EIF1B (Eukaryotic translation initiation factor 1b) in Homo sapiens

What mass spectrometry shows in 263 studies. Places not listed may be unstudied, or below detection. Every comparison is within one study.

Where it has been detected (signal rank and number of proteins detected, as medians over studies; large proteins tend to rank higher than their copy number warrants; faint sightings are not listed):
- leukemic stem/progenitor cells	rank 500 of 7800 (1 study)
- pluripotent stem cells	rank 540 of 5600 (1 study)
- cholangiocytes	rank 650 of 7500 (1 study)
- mobilized peripheral blood CD34+ cells	rank 700 of 8300 (1 study)
- cardiac organoids	rank 770 of 6600 (1 study)
- bone marrow reticulocytes	rank 460 of 1700 (1 study)
- pancreatic cancer cells	rank 890 of 6300 (1 study)
- HPNE cells	rank 890 of 4900 (1 study)
- ACH-3P cells	rank 660 of 2600 (1 study)
- H441 cells	rank 1100 of 7600 (1 study)
- Huh7 cells (Homo sapiens with Poliovirus)	rank 550 of 1800 (1 study)
- MV4-11 cells	rank 1100 of 6900 (2 studies, 730 to 1500)
- Merkel cell carcinoma xenograft tumor (Homo sapiens with Mus musculus)	rank 1400 of 11000 (1 study)
- colorectal cancer organoids	rank 1100 of 6400 (1 study)
- medulloblastoma	rank 1200 of 7200 (1 study)
- Huh7 cells (Homo sapiens with Zika virus)	rank 610 of 1800 (1 study)
- Huh7 cells (Homo sapiens with Dengue virus)	rank 620 of 1800 (1 study)
- WaGa cells (Homo sapiens with Merkel cell polyomavirus)	rank 940 of 4200 (1 study)
- Kasumi-1 cells	rank 800 of 3000 (1 study)
- cultured breast cell line	rank 1300 of 6900 (1 study)
- H1688 cells	rank 720 of 2200 (1 study)
- PeTa cells	rank 940 of 3700 (1 study)
- HaCaT cells	rank 1500 of 7700 (2 studies, 960 to 2000)
- HT-29 cells	rank 1600 of 9400 (2 studies, 1500 to 1700)
- OVCAR-8 cells	rank 1400 of 6300 (2 studies, 1100 to 1600)
- right atrial appendage	rank 1100 of 3900 (1 study)
- ChiPS4 cells	rank 1100 of 3900 (1 study)
- iPS cells	rank 1100 of 3800 (4 studies, 510 to 1200)
- colorectal tumor	rank 1600 of 8000 (2 studies, 960 to 2300)
- pancreatic cancer cell lines	rank 1100 of 3500 (1 study)
- SW480 cells	rank 1600 of 7900 (3 studies, 1200 to 2500)
- OCI-AML3 cells	rank 1000 of 2900 (1 study)
- Capan-2 cells	rank 1300 of 4900 (1 study)
- trophectoderm-like cells	rank 1800 of 8600 (1 study)
- induced pluripotent stem cells	rank 1500 of 6200 (11 studies, middle half 1300 to 1700)
- HEK293T cells	rank 1500 of 5700 (24 studies, middle half 860 to 2500)
- HPAF-II cells	rank 1400 of 4900 (1 study)
- MCF10A cells	rank 1800 of 8300 (2 studies, 1100 to 2600)
- dorsolateral prefrontal cortex	rank 1100 of 2800 (1 study)
- iPSC-derived cardiomyocytes	rank 1700 of 6200 (5 studies, 530 to 6900)
- H9 embryonic stem cells	rank 1400 of 4600 (1 study)
- cartilage chondrocytes	rank 1200 of 3100 (1 study)
- iPSC-derived dopaminergic neurons	rank 2000 of 8800 (1 study)
- urinary bladder	rank 1500 of 4600 (1 study)
- K562 cells	rank 1800 of 7100 (11 studies, middle half 1000 to 2800)
- iPSC-derived neurons	rank 1800 of 6900 (3 studies, 1100 to 1900)
- luminal progenitor cells	rank 1700 of 5800 (1 study)
- ABC-1 cells	rank 1300 of 3300 (1 study)
- fibroblasts (Homo sapiens with human cytomegalovirus)	rank 1800 of 6600 (1 study)
- MCF7-TR cells	rank 1300 of 3100 (1 study)
- SH-SY5Y cells	rank 2000 of 7500 (6 studies, 670 to 3300)
- right ventricle myocardium	rank 1200 of 2600 (1 study)
- HUVEC	rank 2100 of 7900 (2 studies, 960 to 3200)
- NB1 cells	rank 2100 of 8300 (2 studies, 490 to 3800)
- BJ fibroblasts	rank 1200 of 2500 (1 study)
- semen	rank 1000 of 1800 (1 study)
- hematopoietic stem cells	rank 1400 of 3500 (1 study)
- Tig120 fibroblasts	rank 1400 of 3500 (1 study)
- mammary xenograft tumor (Homo sapiens with Mus musculus)	rank 2200 of 8100 (1 study)
- cortical neurons	rank 1200 of 2200 (1 study)
- HaCaT cells (Homo sapiens with Human alphaherpesvirus 1)	rank 1900 of 5800 (1 study)
- germinal vesicle oocytes	rank 2000 of 6000 (1 study)
- NT2-D1 cells	rank 1800 of 4800 (1 study)
- Expi293F cells	rank 1500 of 3400 (1 study)
- endometrium	rank 1700 of 4000 (1 study)
- HEK293 cells	rank 2100 of 6300 (12 studies, middle half 1300 to 3700)
- COR-L24 cells	rank 2500 of 8500 (1 study)
- skeletal muscle	rank 1800 of 4200 (3 studies, 720 to 2900)
- NCI-H1568 cells	rank 2300 of 7200 (1 study)
- left ventricle myocardium	rank 1400 of 2700 (1 study)
- SK-MEL-239 cells	rank 1900 of 4700 (1 study)
- bone marrow mesenchymal progenitor cells	rank 1600 of 3500 (1 study)
- anus	rank 1400 of 2600 (1 study)
- embryonic stem cells	rank 2400 of 6900 (3 studies, 1900 to 4600)
- jejunal enterocytes	rank 2200 of 6200 (1 study)
- 293T cells	rank 1600 of 3200 (1 study)
- AC16 cells	rank 2300 of 6500 (2 studies, 610 to 4000)
- acute myeloid leukemia cells	rank 1900 of 4300 (1 study)
- blastocyst	rank 2200 of 5800 (1 study)
- RKO cells	rank 2400 of 6600 (2 studies, 1900 to 3000)
- low-grade serous ovarian carcinoma cell lines	rank 2300 of 5500 (1 study)
- HFFF-TERT fibroblasts	rank 2600 of 6900 (2 studies, 2500 to 2600)
- HMy2.C1R cells	rank 2700 of 7700 (1 study)
- Huh7 xenograft tumor (Homo sapiens with Mus musculus)	rank 2100 of 4400 (1 study)
- cortical organoids	rank 2200 of 4800 (1 study)
- frontal lobe	rank 1700 of 3000 (1 study)
- iPSC-derived midbrain progenitor cells	rank 2600 of 6700 (1 study)
- HFFF-TERT fibroblasts (Homo sapiens with Vaccinia virus)	rank 2600 of 6900 (2 studies, 2400 to 2900)
- adrenal medulla	rank 1600 of 2400 (1 study)
- heart left ventricle	rank 2400 of 5500 (1 study)
- imBMEP-A cells	rank 1900 of 3500 (1 study)
- ovary	rank 1500 of 2300 (1 study)
- monocytes	rank 2000 of 3900 (1 study)
- brainstem organoids	rank 1800 of 3000 (1 study)
- tonsil	rank 1500 of 2200 (1 study)
- HFFF-TERT fibroblasts (Homo sapiens with human cytomegalovirus)	rank 2500 of 5800 (1 study)
- HFFF2 cells (Homo sapiens with Human betaherpesvirus 5)	rank 2700 of 6800 (1 study)
- NB4 cells	rank 2000 of 3800 (1 study)
- MCF-7 cells	rank 2200 of 4300 (5 studies, 660 to 5200)
- SU-DIPGXIII cells	rank 1700 of 2600 (1 study)
- triple-negative breast cancer cells	rank 1600 of 2300 (1 study)
- neutrophils	rank 1900 of 3200 (1 study)
- heart	rank 2200 of 4300 (2 studies, 2000 to 2400)
- OCI cells	rank 1800 of 2900 (1 study)
- HUVEC-CS cells	rank 2600 of 5900 (1 study)
- HCT116 cells	rank 2600 of 6100 (10 studies, middle half 1700 to 4100)
- jejunal enteroids	rank 2800 of 6700 (1 study)
- U2OS cells	rank 2500 of 5400 (5 studies, 780 to 2800)
- HFFF-TERT fibroblasts (Homo sapiens with Human betaherpesvirus 5)	rank 2900 of 7000 (2 studies, 2500 to 3200)
- monocyte-derived mature dendritic cells	rank 2200 of 3900 (1 study)
- differentiated neural progenitor cells	rank 2700 of 5900 (1 study)
- motor cortex	rank 1900 of 3000 (1 study)
- induced neurons	rank 2900 of 7000 (2 studies, 2100 to 3700)
- neural stem cells	rank 3200 of 8400 (2 studies, 450 to 6000)
- HFFF2 cells	rank 2900 of 6700 (1 study)
- dermal fibroblasts	rank 2700 of 5900 (3 studies, 1100 to 4100)
- umbilical vein endothelial cells	rank 1900 of 2900 (1 study)
- neural progenitor cells	rank 2500 of 4700 (2 studies, 850 to 4100)
- prefrontal cortex	rank 3300 of 8500 (1 study)
- A431 cells	rank 2400 of 4400 (1 study)
- patient-derived glioblastoma cells	rank 2300 of 4100 (1 study)
- H4 neuroglioma cells	rank 2100 of 3500 (1 study)
- fibroblasts (Homo sapiens with Human betaherpesvirus 5)	rank 3000 of 6900 (1 study)
- 2-cell embryo	rank 2800 of 6100 (1 study)
- THP-1 macrophages (Homo sapiens with Vaccinia virus)	rank 3100 of 7200 (1 study)
- frontal cortex	rank 2200 of 3500 (2 studies, 2000 to 2300)
- bone marrow mesenchymal stem cells	rank 2300 of 4000 (1 study)
- HepAD38 cells	rank 2400 of 4400 (1 study)
- cerebellum	rank 2300 of 3900 (1 study)
- AML blasts	rank 2600 of 5000 (1 study)
- circulating osteoprogenitor cells	rank 2000 of 2900 (1 study)
- HepG2 cells	rank 3200 of 7200 (8 studies, middle half 710 to 3800)
- BE(2)-C cells	rank 3200 of 7400 (1 study)
- A549 cells (Homo sapiens with Severe acute respiratory syndrome coronavirus 2)	rank 2500 of 4500 (1 study)
- jejunal mucosa	rank 3000 of 6400 (1 study)
- NCI-H1650 cells	rank 2200 of 3300 (1 study)
- lung tumor	rank 2900 of 5700 (2 studies, 2500 to 3200)
- AsPC-1 cells	rank 2500 of 4000 (1 study)
- stem cell-derived cardiomyocyte aggregates	rank 2500 of 4000 (1 study)
- TT cells	rank 3600 of 8100 (1 study)
- CD34+ bone marrow cells	rank 2600 of 4100 (1 study)
- fibroblasts	rank 3400 of 7000 (2 studies, 2600 to 4100)
- cerebral organoids	rank 3000 of 5400 (3 studies, 1300 to 4100)
- Ramos cells	rank 3100 of 5500 (2 studies, 2300 to 3800)
- iPSC-derived neuronal cells	rank 3600 of 7600 (1 study)
- AMO-1 cells	rank 3000 of 5300 (1 study)
- MIA PaCa-2 cells	rank 3400 of 6700 (2 studies, 1400 to 5400)
- HMC3 cells	rank 3700 of 8200 (1 study)
- peripheral blood AML blasts	rank 3100 of 5500 (1 study)
- peripheral blood leukemia cells	rank 3200 of 5600 (3 studies, 2700 to 3300)
- intestinal epithelial cell monolayers	rank 3200 of 5500 (1 study)
- Huh1 cells	rank 3300 of 5900 (2 studies, 2300 to 4400)
- iPSC-derived astrocytes (Homo sapiens with JC polyomavirus)	rank 3800 of 7600 (1 study)
- intermediate monocytes	rank 2800 of 4100 (1 study)
- KYSE-270 cells	rank 4000 of 8300 (1 study)
- Ewing sarcoma xenograft tumors (Homo sapiens with Mus musculus)	rank 3300 of 5600 (1 study)
- hESC-derived organoids	rank 3800 of 7200 (1 study)
- pancreatic neuroendocrine neoplasm	rank 3800 of 7000 (1 study)
- iPSC-derived macrophages	rank 4500 of 9100 (1 study)
- organotypic epidermis	rank 3900 of 6700 (1 study)
- colon organoids	rank 4200 of 7500 (1 study)
- SUM159PT cells	rank 3500 of 5300 (1 study)
- mesenchymal stem cells	rank 4200 of 7500 (1 study)
- fibroblasts (Homo sapiens with Murine respirovirus)	rank 4200 of 7300 (1 study)
- Huh7 cells	rank 4200 of 7400 (5 studies, 570 to 4800)
- SaOS-2 cells	rank 4200 of 7000 (1 study)
- induced hepatocytes	rank 3900 of 5900 (1 study)
- HAP1 cells	rank 4400 of 7600 (1 study)
- HPAC cells	rank 4000 of 6100 (1 study)
- bone marrow mesenchymal stromal cells	rank 3900 of 5800 (1 study)
- NCI-H660 cells	rank 5100 of 9500 (1 study)
- Flp-In 293 cells	rank 4600 of 7700 (1 study)
- A375 cells	rank 4800 of 8000 (3 studies, 1200 to 5400)
- LP-1 cells	rank 4900 of 8100 (1 study)
- LNCaP cells	rank 5200 of 8800 (1 study)
- transplanted colon organoids	rank 4500 of 6700 (1 study)
- OPM-2 cells	rank 5000 of 8100 (1 study)
- synovial membrane	rank 4700 of 7000 (1 study)
- microglia	rank 4900 of 7200 (1 study)
- head and neck squamous cell carcinoma tumor	rank 5600 of 9200 (1 study)
- OV81.2 cells	rank 5000 of 7200 (1 study)
- ovarian tumor	rank 5700 of 8900 (1 study)
- NALM-6 cells	rank 5600 of 8100 (1 study)

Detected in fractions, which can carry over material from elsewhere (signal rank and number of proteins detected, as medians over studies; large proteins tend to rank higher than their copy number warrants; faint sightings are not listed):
- HEK293 cells, Sarkosyl-soluble fraction	rank 430 of 3300 (1 study)

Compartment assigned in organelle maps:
- nucleus/chromatin	U2OS cells
- nucleus	U2OS cells
- stress granule	HEK293 cells
- ribosome	SGBS adipocytes
- cytosol	SGBS preadipocytes

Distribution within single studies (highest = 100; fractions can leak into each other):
- COR-L24 cells 100, TT cells 62, KYSE-270 cells 34
- adipocytes 100, stromal vascular fraction 57, white adipose tissue 49
- bone marrow reticulocytes 100, reticulocytes 9

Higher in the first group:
- PTGES3 CRISPRi knockdown vs control sgRNA [human 22Rv1 prostate cancer cells expressing CRISPRi]: 1.7× (n=3)
- dBET6-resistant vs parental [human A1847 ovarian cancer cells]: 3.2× (n=4)
- thalidomide-degrader-resistant vs parental [human A1847 ovarian cancer cells]: 4.7× (n=4)
- bone marrow (immature) reticulocytes vs circulating reticulocytes [human bone marrow reticulocytes vs human circulating reticulocytes isolated from peripheral blood]: 11× (n=4)
- abasic-modified miR-34a vs negative control siRNA [human HEK293T cells]: 1.8× (n=5)
- elesclomol with CuCl2 vs vehicle (DMSO) [human HT-1080 fibrosarcoma cells]: 1.4× (n=3)
- iPSC 201B7 vs parental dermal fibroblasts [human induced pluripotent stem cells 201B7 vs human dermal fibroblasts HDF1388 in culture]: 4× (n=3)
- day 1 vs day 0 of doxycycline-induced NGN3 differentiation [human NGN3-inducible iPSC-derived neurons (NGN3m line) differentiated in culture]: quantified only in Day 1 (n=3)
- day 3 vs day 0 of doxycycline-induced NGN3 differentiation [human NGN3-inducible iPSC-derived neurons (NGN3m line) differentiated in culture]: quantified only in Day 3 (n=3)
- long-term estrogen-deprived (LTED) cells in their own estrogen-free medium vs parental cells in normal medium [human MCF7 breast cancer cells]: 1.8× (n=3)
- fixed for 24 h (1) vs fresh [single human MDA cells]: 1.6× (n=19)
- neural progenitor cells vs pluripotent stem cells [neural progenitor cells differentiated from human induced pluripotent stem cells vs human induced pluripotent stem cells]: 1.9× (n=6)
- doxycycline-induced CDS2 knockout vs DMSO vehicle [human OMM2.5 uveal melanoma cells expressing Cas9 with a doxycycline-inducible CDS2 sgRNA]: 1.3× (n=3)
- 10 µM TBBPA vs DMSO (8 days) [in vitro differentiated human SGBS adipocytes]: 1.6× (n=4)
- 10-fold excess cysteine vs complete medium (24 h) [human SKBR3 cells]: 1.5× (n=3)
- prostratin vs untreated [human U1 promonocytic cells latently infected with HIV-1]: 2.2× (n=3)
- DON vs untreated [human U1 promonocytic cells latently infected with HIV-1]: 1.4× (n=3)
- DON plus prostratin vs untreated [human U1 promonocytic cells latently infected with HIV-1]: 1.6× (n=3)
- DON vs untreated [human U937 promonocytic cells]: 1.4× (n=3)
- DON plus prostratin vs untreated [human U937 promonocytic cells]: 1.5× (n=3)

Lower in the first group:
- prototypic OROV BeAn infection vs mock [brain organoids derived from human induced pluripotent stem cells]: quantified only in Mock (n=3)
- novel reassortant OROV infection vs mock [brain organoids derived from human induced pluripotent stem cells]: quantified only in Mock (n=3)
- neurons vs neural progenitor cells [cortical neurons differentiated from human induced pluripotent stem cells vs neural progenitor cells differentiated from human induced pluripotent stem cells]: 1.7× (n=6)
- 14 days of differentiation (PBS) vs undifferentiated [human neural stem cells differentiated in culture for 14 days vs human neural stem cells in culture]: 1.8× (n=3)
- MG132 vs DMSO in cysteine-free medium [human HEK293T cells]: 1.6× (n=4)
- MVA infection (18 h) vs mock-infected [human HFFF-TERT telomerase-immortalised foreskin fibroblasts]: 1.5× (n=2)
- induced hepatocytes vs iPSCs, both control [induced hepatocytes differentiated from human iPSCs in culture vs human induced pluripotent stem cells]: 2.5× (n=5)
- day 14 of neuronal induction vs undifferentiated iPSCs [human iPSC-derived cells carrying doxycycline-inducible NGN2, cultured feeder-free]: 2.2× (n=3)
- day 60 vs day 5 of maturation, cTnC D65A mutant [human iPSC-derived cardiomyocytes]: 4× (n=3)
- day 7 of neuronal differentiation vs undifferentiated iPSCs [human KOLF2.1J iPSCs differentiated into neurons in culture]: 1.9× (n=5)
- day 10 of neuronal differentiation vs undifferentiated iPSCs [human KOLF2.1J iPSCs differentiated into neurons in culture]: 1.8× (n=5)
- day 14 of neuronal differentiation vs undifferentiated iPSCs [human KOLF2.1J iPSCs differentiated into neurons in culture]: 2.8× (n=5)
- day 21 of neuronal differentiation vs undifferentiated iPSCs [human KOLF2.1J iPSCs differentiated into neurons in culture]: 2.6× (n=5)
- day 28 of neuronal differentiation vs undifferentiated iPSCs [human KOLF2.1J iPSCs differentiated into neurons in culture]: 2.2× (n=5)
- day 5 vs day 3 of doxycycline-induced NGN3 differentiation [human NGN3-inducible iPSC-derived neurons (NGN3m line) differentiated in culture]: quantified only in Day 3 (n=3)
- day 4 of differentiation vs day 0 iPSCs [human Ff-I01 iPSCs differentiated into hepatocyte-like cells in 2D culture]: 1.8× (n=2)
- day 7 of differentiation vs day 0 iPSCs [human Ff-I01 iPSCs differentiated into hepatocyte-like cells in 2D culture]: 2.9× (n=3)
- day 9 of differentiation vs day 0 iPSCs [human Ff-I01 iPSCs differentiated into hepatocyte-like cells in 2D culture]: 1.9× (n=3)
- day 11 of differentiation vs day 0 iPSCs [human Ff-I01 iPSCs differentiated into hepatocyte-like cells in 2D culture]: 2.4× (n=3); this study has 3 more such comparisons
- palbociclib (7 days) vs DMSO, in serum-containing medium [human MDA-MB-231 breast cancer cells]: 1.5× (n=2)
- palbociclib (7 days) vs DMSO, serum-free medium for the last 24 h [human MDA-MB-231 breast cancer cells]: 1.3× (n=3)
- ALKAL2 with lorlatinib vs ALKAL2 alone, 24 h [human NB1 neuroblastoma cells]: 1.4× (n=2)
- day 59 duct-like organoids vs day 13 pancreatic progenitors [pancreatic cells differentiated in vitro from human embryonic stem cell line HUES8]: 1.5× (n=3)
- 5 uM brequinar (24 h) vs DMSO [human PaTu-8902 pancreatic cancer cells]: 1.4× (n=3)
- day 3 vs day 0 of neuronal induction, 2D culture [human ReNcell neural stem cells differentiated into neurons]: 1.5× (n=2)
- day 18 vs day 0 of neuronal induction, 2D culture [human ReNcell neural stem cells differentiated into neurons]: 1.6× (n=2)
- enlarged cells vs contact-inhibited cells, both in palbociclib for 6 days [human RPE1 cells arrested in G1 with palbociclib]: 1.3× (n=3)
- FB23-2 (8 µM, 24 h) vs DMSO [patient-derived SU-DIPGXIII diffuse midline glioma cells]: quantified only in DMSO control (n=3)
- MZ1-resistant vs parental [human SUM159 breast cancer cells]: 5.9× (n=4)
- MVA infection (4 h) vs mock-infected (4 h) [PMA-differentiated human THP-1 macrophages]: 1.4× (n=2)
- MVA infection (12 h) vs mock-infected (12 h) [PMA-differentiated human THP-1 macrophages]: 1.9× (n=2)
- MVA infection with cytosine arabinoside (12 h) vs mock-infected (12 h) [PMA-differentiated human THP-1 macrophages]: 1.9× (n=2)

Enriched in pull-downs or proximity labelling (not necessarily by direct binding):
- Nsp1 pull-down vs control pull-down [affinity purifications from human cells expressing SARS-CoV-2 Nsp1]: 490× (n=3)

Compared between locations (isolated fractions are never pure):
- primary adipocytes vs stromal vascular fraction [Homo sapiens]: 1.8× higher (n=7)
- nucleus vs cytosol, resting cells [Homo sapiens CD4+ T cells]: 1.9× lower (n=3)
- membrane/organelle fraction vs cytosol, resting cells [Homo sapiens CD4+ T cells]: 1.8× lower (n=3)
- HepG2 cells vs PH5CH hepatocytes [Homo sapiens]: 5.4× higher (n=3)
- nucleus vs whole cell input [human neural stem cells]: 1.6× higher (n=4)
- nucleus vs cytosol [human neural stem cells]: 1.6× higher (n=4)